## CELE_F53F4.14, Replication stress response regulator SDE2, Caenorhabditis elegans

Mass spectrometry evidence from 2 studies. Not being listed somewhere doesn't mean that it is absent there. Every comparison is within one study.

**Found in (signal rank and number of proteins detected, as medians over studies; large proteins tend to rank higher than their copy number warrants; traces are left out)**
- young adult: #3000 of 5400 (1 study)

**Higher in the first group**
- whole L1 larvae of Caenorhabditis elegans (wild type N2); UV-B (60 mJ/cm2, 6 h) vs mock treatment: 1.7× (n=5)
- whole L1 larvae of Caenorhabditis elegans lin-52(n771) mutants; UV-B (60 mJ/cm2, 6 h) vs mock treatment: 1.6× (n=5)